# Proteins on newly synthesized DNA in murine polyomavirus-infected mouse embryonic fibroblasts (iPOND pulse)

Mouse embryonic fibroblasts infected with murine polyomavirus were given a 30-minute pulse of the thymidine analogue EdU at 28 hours after infection, then crosslinked straight away. EdU-containing DNA was tagged with biotin by click chemistry and pulled down on streptavidin beads with its crosslinked proteins, a method called iPOND. Control cells received solvent (DMSO) instead of EdU, so proteins recovered from them reflect nonspecific bead binding. Proteins enriched over the control are candidates for factors sitting on DNA just after its synthesis.

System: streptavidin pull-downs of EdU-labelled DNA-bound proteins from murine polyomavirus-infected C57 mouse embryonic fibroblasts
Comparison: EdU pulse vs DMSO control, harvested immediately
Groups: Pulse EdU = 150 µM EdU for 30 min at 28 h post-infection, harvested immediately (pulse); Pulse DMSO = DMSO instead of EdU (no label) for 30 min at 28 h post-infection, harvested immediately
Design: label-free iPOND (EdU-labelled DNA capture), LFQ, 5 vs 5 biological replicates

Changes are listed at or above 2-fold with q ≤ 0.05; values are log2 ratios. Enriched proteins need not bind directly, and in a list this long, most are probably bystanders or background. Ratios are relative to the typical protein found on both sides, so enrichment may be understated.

Of 1400 proteins tested, 186 were enriched.

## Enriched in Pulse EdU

| Gene | Accession | Name | Organism | Log2 ratio |
| --- | --- | --- | --- | --- |
| Lig1 | P37913 | DNA ligase 1 | Mus musculus | +8.4 |
| Dnmt1 | P13864 | DNA (cytosine-5)-methyltransferase 1 | Mus musculus | +7.4 |
| Atad2 | Q8CDM1 | ATPase family AAA domain-containing protein 2 | Mus musculus | +7.3 |
| Rfc1 | P35601 | Replication factor C subunit 1 | Mus musculus | +7.1 |
| Uhrf1 | Q8VDF2 | E3 ubiquitin-protein ligase UHRF1 | Mus musculus | +7.0 |
| Wdhd1 | P59328 | WD repeat and HMG-box DNA-binding protein 1 | Mus musculus | +6.6 |
| Pds5b | Q4VA53 | Sister chromatid cohesion protein PDS5 homolog B | Mus musculus | +6.4 |
| Fam111a | Q9D2L9 | Serine protease FAM111A | Mus musculus | +6.4 |
| Rfc3 | Q8R323 | Replication factor C subunit 3 | Mus musculus | +6.3 |
| Rad50 | P70388 | DNA repair protein RAD50 | Mus musculus | +6.1 |
| Baz1b | Q9Z277 | Tyrosine-protein kinase BAZ1B | Mus musculus | +5.9 |
| Smchd1 | Q6P5D8 | Structural maintenance of chromosomes flexible hinge domain-containing protein 1 | Mus musculus | +5.8 |
| Atrx | Q61687 | Transcriptional regulator ATRX | Mus musculus | +5.8 |
| Mki67 | E9PVX6 | Proliferation marker protein Ki-67 | Mus musculus | +5.8 |
| Rfc5 | Q9D0F6 | Replication factor C subunit 5 | Mus musculus | +5.7 |
| Wiz | O88286 | Protein Wiz | Mus musculus | +5.6 |
| Msh6 | P54276 | DNA mismatch repair protein Msh6 | Mus musculus | +5.1 |
| Mdc1 | Q5PSV9 | Mediator of DNA damage checkpoint protein 1 | Mus musculus | +5.0 |
| Pcna | P17918 | Proliferating cell nuclear antigen | Mus musculus | +5.0 |
| Nup160 | Q9Z0W3 | Nuclear pore complex protein Nup160 | Mus musculus | +4.9 |
| Cbx1 | P83917 | Chromobox protein homolog 1 | Mus musculus | +4.9 |
| Dis3 | Q9CSH3 | Exosome complex exonuclease RRP44 | Mus musculus | +4.9 |
| Stag2 | O35638 | Cohesin subunit SA-2 | Mus musculus | +4.8 |
| Rcc2 | Q8BK67 | Protein RCC2 | Mus musculus | +4.7 |
| Smarca5 | Q91ZW3 | SWI/SNF-related matrix-associated actin-dependent regulator of chromatin subfamily A member 5 | Mus musculus | +4.7 |
| Tpx2 | A2APB8 | Targeting protein for Xklp2 | Mus musculus | +4.6 |
| Pclaf | Q9CQX4 | PCNA-associated factor | Mus musculus | +4.6 |
| Kif4 | P33174 | Chromosome-associated kinesin KIF4 | Mus musculus | +4.5 |
| Tex10 | Q3URQ0 | Testis-expressed protein 10 | Mus musculus | +4.5 |
| Trip12 | G5E870 | E3 ubiquitin-protein ligase TRIP12 | Mus musculus | +4.4 |
| Rnf2 | Q9CQJ4 | E3 ubiquitin-protein ligase RING2 | Mus musculus | +4.3 |
| Nup107 | Q8BH74 | Nuclear pore complex protein Nup107 | Mus musculus | +4.2 |
| Pds5a | Q6A026 | Sister chromatid cohesion protein PDS5 homolog A | Mus musculus | +4.2 |
| Fen1 | P39749 | Flap endonuclease 1 | Mus musculus | +4.2 |
| Mecp2 | Q9Z2D6 | Methyl-CpG-binding protein 2 | Mus musculus | +4.2 |
| Cdkn2aip | Q8BI72 | CDKN2A-interacting protein | Mus musculus | +4.2 |
| Adnp | Q9Z103 | Activity-dependent neuroprotector homeobox protein | Mus musculus | +4.1 |
| Gatad2b | Q8VHR5 | Transcriptional repressor p66-beta | Mus musculus | +4.1 |
| Smarcc1 | P97496 | SWI/SNF complex subunit SMARCC1 | Mus musculus | +4.1 |
| Gtf2i | Q9ESZ8 | General transcription factor II-I | Mus musculus | +4.0 |
| Cstf3 | Q99LI7 | Cleavage stimulation factor subunit 3 | Mus musculus | +4.0 |
| Dek | Q7TNV0 | Protein DEK | Mus musculus | +4.0 |
| Prim2 | P33610 | DNA primase large subunit | Mus musculus | +4.0 |
| P0DOJ5 | P0DOJ5 | Large T antigen | Murine polyomavirus | +3.8 |
| Top2a | Q01320 | DNA topoisomerase 2-alpha | Mus musculus | +3.8 |
| Cggbp1 | Q8BHG9 | CGG triplet repeat-binding protein 1 | Mus musculus | +3.8 |
| Rcc1 | Q8VE37 | Regulator of chromosome condensation | Mus musculus | +3.6 |
| Mre11 | Q61216 | Double-strand break repair protein MRE11 | Mus musculus | +3.6 |
| Rpa1 | Q8VEE4 | Replication protein A 70 kDa DNA-binding subunit | Mus musculus | +3.6 |
| Ccna2 | P51943 | Cyclin-A2 | Mus musculus | +3.6 |
| Rfc4 | Q99J62 | Replication factor C subunit 4 | Mus musculus | +3.6 |
| Hp1bp3 | Q3TEA8 | Heterochromatin protein 1-binding protein 3 | Mus musculus | +3.5 |
| Top2b | Q64511 | DNA topoisomerase 2-beta | Mus musculus | +3.5 |
| Smarcd2 | Q99JR8 | SWI/SNF-related matrix-associated actin-dependent regulator of chromatin subfamily D member 2 | Mus musculus | +3.5 |
| Ik | Q9Z1M8 | Protein Red | Mus musculus | +3.4 |
| Pelp1 | Q9DBD5 | Proline-, glutamic acid- and leucine-rich protein 1 | Mus musculus | +3.4 |
| Supt16h | Q920B9 | FACT complex subunit SPT16 | Mus musculus | +3.4 |
| Thoc2 | B1AZI6 | THO complex subunit 2 | Mus musculus | +3.4 |
| Mta2 | Q9R190 | Metastasis-associated protein MTA2 | Mus musculus | +3.4 |
| Ptma | P26350 | Prothymosin alpha | Mus musculus | +3.4 |
| Cfdp1 | O88271 | Craniofacial development protein 1 | Mus musculus | +3.3 |
| H1f10 | Q80ZM5 | H1 histone family, member X | Mus musculus | +3.3 |
| Fam50a | Q9WV03 | Protein FAM50A | Mus musculus | +3.3 |
| Ssrp1 | Q08943 | FACT complex subunit SSRP1 | Mus musculus | +3.2 |
| Nfib | P97863 | Nuclear factor 1 B-type | Mus musculus | +3.2 |
| H1-4 | P43274 | Histone H1.4 | Mus musculus | +3.2 |
| Hmgn2 | P09602 | Non-histone chromosomal protein HMG-17 | Mus musculus | +3.2 |
| Sin3a | Q60520 | Paired amphipathic helix protein Sin3a | Mus musculus | +3.2 |
| Prpf3 | Q922U1 | U4/U6 small nuclear ribonucleoprotein Prp3 | Mus musculus | +3.1 |
| Epm2aip1 | Q8VEH5 | EPM2A-interacting protein 1 | Mus musculus | +3.1 |
| Polr2a | P08775 | DNA-directed RNA polymerase II subunit RPB1 | Mus musculus | +3.1 |
| Sfr1 | Q8BP27 | Swi5-dependent recombination DNA repair protein 1 homolog | Mus musculus | +3.0 |
| Nsun2 | Q1HFZ0 | RNA cytosine C(5)-methyltransferase NSUN2 | Mus musculus | +3.0 |
| Nelfb | Q8C4Y3 | Negative elongation factor B | Mus musculus | +3.0 |
| Gtf2f2 | Q8R0A0 | General transcription factor IIF subunit 2 | Mus musculus | +3.0 |
| Sub1 | P11031 | Activated RNA polymerase II transcriptional coactivator p15 | Mus musculus | +2.9 |
| Smc3 | Q9CW03 | Structural maintenance of chromosomes protein 3 | Mus musculus | +2.9 |
| H1-1 | P43275 | Histone H1.1 | Mus musculus | +2.9 |
| Cbx5 | Q61686 | Chromobox protein homolog 5 | Mus musculus | +2.9 |
| Wdr18 | Q4VBE8 | WD repeat-containing protein 18 | Mus musculus | +2.9 |
| H1-5 | P43276 | Histone H1.5 | Mus musculus | +2.9 |
| Thumpd1 | Q99J36 | THUMP domain-containing protein 1 | Mus musculus | +2.8 |
| H1-2 | P15864 | Histone H1.2 | Mus musculus | +2.8 |
| Hdgfl2 | Q3UMU9 | Hepatoma-derived growth factor-related protein 2 | Mus musculus | +2.8 |
| Mcm6 | P97311 | DNA replication licensing factor MCM6 | Mus musculus | +2.8 |
| Parp1 | P11103 | Poly [ADP-ribose] polymerase 1 | Mus musculus | +2.8 |
| H1-3 | P43277 | Histone H1.3 | Mus musculus | +2.8 |
| Mcm4 | P49717 | DNA replication licensing factor MCM4 | Mus musculus | +2.7 |
| Parp3 | Q3ULW8 | Protein mono-ADP-ribosyltransferase PARP3 | Mus musculus | +2.7 |
| Thyn1 | Q91YJ3 | Thymocyte nuclear protein 1 | Mus musculus | +2.7 |
| Mta1 | F8WHY8 | Metastasis associated 1 | Mus musculus | +2.6 |
| H1-0 | P10922 | Histone H1.0 | Mus musculus | +2.6 |
| Hmgb2 | P30681 | High mobility group protein B2 | Mus musculus | +2.6 |
| Ddx23 | D3Z0M9 | Probable ATP-dependent RNA helicase DDX23 | Mus musculus | +2.6 |
| Mcm2 | P97310 | DNA replication licensing factor MCM2 | Mus musculus | +2.5 |
| Wbp11 | Q923D5 | WW domain-binding protein 11 | Mus musculus | +2.5 |
| Smc1a | Q9CU62 | Structural maintenance of chromosomes protein 1A | Mus musculus | +2.5 |
| Set | Q9EQU5 | Protein SET | Mus musculus | +2.4 |
| Mcm3 | P25206 | DNA replication licensing factor MCM3 | Mus musculus | +2.4 |
| Psme3 | P61290 | Proteasome activator complex subunit 3 | Mus musculus | +2.4 |
| Usp39 | Q3TIX9 | Ubiquitin carboxyl-terminal hydrolase 39 | Mus musculus | +2.4 |
| Mcm5 | P49718 | DNA replication licensing factor MCM5 | Mus musculus | +2.4 |
| Hmga1 | P17095 | High mobility group protein HMG-I/HMG-Y | Mus musculus | +2.4 |
| Exosc10 | P56960 | Exosome complex component 10 | Mus musculus | +2.4 |
| Cbx3 | P23198 | Chromobox protein homolog 3 | Mus musculus | +2.4 |
| Psip1 | Q99JF8 | PC4 and SFRS1-interacting protein | Mus musculus | +2.3 |
| Macroh2a1 | Q9QZQ8 | Core histone macro-H2A.1 | Mus musculus | +2.3 |
| Chd4 | Q6PDQ2 | Chromodomain-helicase-DNA-binding protein 4 | Mus musculus | +2.2 |
| Tcea1 | P10711 | Transcription elongation factor A protein 1 | Mus musculus | +2.2 |
| Top1 | Q04750 | DNA topoisomerase 1 | Mus musculus | +2.2 |
| Dnajc9 | Q91WN1 | DnaJ homolog subfamily C member 9 | Mus musculus | +2.2 |
| H3c2 | P84228 | Histone H3.2 | Mus musculus | +2.1 |
| Apex1 | P28352 | DNA repair nuclease/redox regulator APEX1 | Mus musculus | +2.1 |
| Rbbp4 | Q60972 | Histone-binding protein RBBP4 | Mus musculus | +2.1 |
| Sumo2 | P61957 | Small ubiquitin-related modifier 2 | Mus musculus | +2.1 |
| Hmgb1 | P63158 | High mobility group protein B1 | Mus musculus | +2.0 |
| Mcm7 | Q61881 | DNA replication licensing factor MCM7 | Mus musculus | +2.0 |
| H2bc7/Hist1h2bp/H2bc3/… | P10853 | Histone H2B type 1-F/J/L | Mus musculus | +2.0 |
| Trim28 | Q62318 | Transcription intermediary factor 1-beta | Mus musculus | +2.0 |
| H2az2/H2az1 | Q3THW5 | Histone H2A.V | Mus musculus | +1.9 |
| Smarcc2 | Q6PDG5 | SWI/SNF complex subunit SMARCC2 | Mus musculus | +1.9 |
| Tor1aip1 | Q921T2 | Torsin-1A-interacting protein 1 | Mus musculus | +1.9 |
| Tmpo | Q61033 | Lamina-associated polypeptide 2, isoforms alpha/zeta | Mus musculus | +1.8 |
| Macroh2a2 | Q8CCK0 | Core histone macro-H2A.2 | Mus musculus | +1.8 |
| Nfix | E9PUH7 | Nuclear factor 1 | Mus musculus | +1.8 |
| H4c1 | P62806 | Histone H4 | Mus musculus | +1.8 |
| Prrx1 | P63013 | Paired mesoderm homeobox protein 1 | Mus musculus | +1.8 |
| Srsf10 | Q9R0U0 | Serine/arginine-rich splicing factor 10 | Mus musculus | +1.8 |
| Anp32a | O35381 | Acidic leucine-rich nuclear phosphoprotein 32 family member A | Mus musculus | +1.7 |
| Hmga2 | P52927 | High mobility group protein HMGI-C | Mus musculus | +1.7 |
| Numa1 | E9Q7G0 | Nuclear mitotic apparatus protein 1 | Mus musculus | +1.7 |
| Rps27a | P62983 | Ubiquitin-ribosomal protein eS31 fusion protein | Mus musculus | +1.6 |
| Hdgf | P51859 | Hepatoma-derived growth factor | Mus musculus | +1.6 |
| Rsl1d1 | Q8BVY0 | Ribosomal L1 domain-containing protein 1 | Mus musculus | +1.6 |
| Nudt21 | Q9CQF3 | Cleavage and polyadenylation specificity factor subunit 5 | Mus musculus | +1.5 |
| Fbll1 | Q80WS3 | RNA 2'-O-methyltransferase FBLL1 | Mus musculus | +1.4 |
| Lmnb1 | P14733 | Lamin-B1 | Mus musculus | +1.4 |
| Hist1h2af/Hist1h2ap/Hist1h2ao/… | Q8CGP5 | Histone H2A type 1-F | Mus musculus | +1.4 |
| Ahcy | P50247 | Adenosylhomocysteinase | Mus musculus | +1.4 |
| Znf207 | Q9JMD0 | BUB3-interacting and GLEBS motif-containing protein ZNF207 | Mus musculus | +1.4 |
| Snrpa | Q62189 | U1 small nuclear ribonucleoprotein A | Mus musculus | +1.3 |
| Lmna | P48678 | Prelamin-A/C | Mus musculus | +1.3 |
| Ncl | P09405 | Nucleolin | Mus musculus | +1.3 |
| Api5 | O35841 | Apoptosis inhibitor 5 | Mus musculus | +1.2 |
| Sarnp | Q9D1J3 | SAP domain-containing ribonucleoprotein | Mus musculus | +1.2 |
| Alyref | O08583 | THO complex subunit 4 | Mus musculus | +1.2 |
| Ran | P62827 | GTP-binding nuclear protein Ran | Mus musculus | +1.2 |
| Ssb | P32067 | Lupus La protein homolog | Mus musculus | +1.1 |
| Snrpa1 | P57784 | U2 small nuclear ribonucleoprotein A' | Mus musculus | +1.1 |
| Tkt | P40142 | Transketolase | Mus musculus | +1.1 |
| Fus | P56959 | RNA-binding protein FUS | Mus musculus | +1.1 |
| Hnrnpd | Q60668 | Heterogeneous nuclear ribonucleoprotein D0 | Mus musculus | +1.1 |
| Banf1 | O54962 | Barrier-to-autointegration factor | Mus musculus | +1.0 |
| Npm1 | Q61937 | Nucleophosmin | Mus musculus | +1.0 |
| Srsf7 | Q8BL97 | Serine/arginine-rich splicing factor 7 | Mus musculus | +1.0 |

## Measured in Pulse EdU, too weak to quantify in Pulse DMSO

| Symbol | Accession | Protein name | Replicates detected |
| --- | --- | --- | --- |
| Hdgfl3 | Q9JMG7 | Hepatoma-derived growth factor-related protein 3 | 5/5 |
| Znf22 | Q9ERU3 | Zinc finger protein 22 | 5/5 |
| Ctdspl2 | Q8BG15 | CTD small phosphatase-like protein 2 | 4/5 |
| Chaf1b | Q9D0N7 | Chromatin assembly factor 1 subunit B | 5/5 |
| Pold3 | Q9EQ28 | DNA polymerase delta subunit 3 | 5/5 |
| Zranb2 | Q9R020 | Zinc finger Ran-binding domain-containing protein 2 | 4/5 |
| Atad5 | Q4QY64 | ATPase family AAA domain-containing protein 5 | 4/5 |
| Cdca8 | Q8BHX3 | Borealin | 4/5 |
| Brd3 | Q8K2F0 | Bromodomain-containing protein 3 | 5/5 |
| Pnkp | Q9JLV6 | Bifunctional polynucleotide phosphatase/kinase | 5/5 |
| Atf7ip | Q7TT18 | Activating transcription factor 7-interacting protein 1 | 4/5 |
| Cenpv | Q9CXS4 | Centromere protein V | 4/5 |
| Pola2 | P33611 | DNA polymerase alpha subunit B | 5/5 |
| Hmgn5 | Q9JL35 | High mobility group nucleosome-binding domain-containing protein 5 | 5/5 |
| Pole3 | Q9JKP7 | DNA polymerase epsilon subunit 3 | 4/5 |
| Ehmt2 | Q9Z148 | Histone-lysine N-methyltransferase EHMT2 | 4/5 |
| Stag1 | Q9D3E6 | Cohesin subunit SA-1 | 4/5 |
| Ehmt1 | Q5DW34 | Histone-lysine N-methyltransferase EHMT1 | 5/5 |
| Smarca1 | Q6PGB8 | SWI/SNF-related matrix-associated actin-dependent regulator of chromatin subfamily A member 1 | 4/5 |
| Nasp | Q99MD9 | Nuclear autoantigenic sperm protein | 4/5 |
| Hirip3 | Q8BLH7 | HIRA-interacting protein 3 | 4/5 |
| Ahctf1 | Q8CJF7 | Protein ELYS | 4/5 |
| Suz12 | Q80U70 | Polycomb protein Suz12 | 4/5 |
| Xrcc6 | P23475 | X-ray repair cross-complementing protein 6 | 4/5 |
| Pcnp | Q6P8I4 | PEST proteolytic signal-containing nuclear protein | 4/5 |
| Brd2 | Q7JJ13 | Bromodomain-containing protein 2 | 4/5 |
| Fanci | Q8K368 | Fanconi anemia group I protein homolog | 4/5 |
| Ncapg2 | Q6DFV1 | Condensin-2 complex subunit G2 | 4/5 |
| Xpo6 | Q924Z6 | Exportin-6 | 5/5 |
| Phf2 | Q9WTU0 | Lysine-specific demethylase PHF2 | 4/5 |
| Fto | Q8BGW1 | Alpha-ketoglutarate-dependent dioxygenase FTO | 4/5 |

Among the most enriched proteins are DNA ligase 1 and the replication factor C subunits Rfc1, Rfc3 and Rfc5; PCNA and Pclaf are also enriched, and Pola2, Pold3 and the chromatin assembly factor subunit Chaf1b are detected only with EdU. Dnmt1 and Uhrf1, which copy DNA methylation onto newly made strands, are also strongly enriched. EdU marks all DNA made during the pulse, so the captured proteins can come from replicating host chromosomes as well as viral genomes.